NXNL1 (Nucleoredoxin-like protein 1) in Homo sapiens [Q96CM4]

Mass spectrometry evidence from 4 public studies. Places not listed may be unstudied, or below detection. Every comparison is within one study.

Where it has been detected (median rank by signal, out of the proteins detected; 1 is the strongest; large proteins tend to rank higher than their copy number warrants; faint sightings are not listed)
* urine [rank 1000 of 2400 (2 studies, 600 to 1500)]
* vertebra [rank 1900 of 5700 (1 study)]
* skull [rank 2300 of 5100 (1 study)]

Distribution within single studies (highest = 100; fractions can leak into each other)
* skull 100, vertebra 74, pelvis 33

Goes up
* human Ff-I01 iPSCs differentiated into hepatocyte-like cells in 2D culture | day 7 of differentiation vs day 0 iPSCs | 2x (n=3)
* human Ff-I01 iPSCs differentiated into hepatocyte-like cells in 2D culture | day 9 of differentiation vs day 0 iPSCs | 4.3x (n=3)
* human Ff-I01 iPSCs differentiated into hepatocyte-like cells in 2D culture | day 11 of differentiation vs day 0 iPSCs | 6.6x (n=3)
* human Ff-I01 iPSCs differentiated into hepatocyte-like cells in 2D culture | day 13 of differentiation vs day 0 iPSCs | 12x (n=3); this study has 2 more such comparisons

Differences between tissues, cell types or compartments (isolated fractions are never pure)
* Homo sapiens | skull vs pelvis | 3x higher (n=15)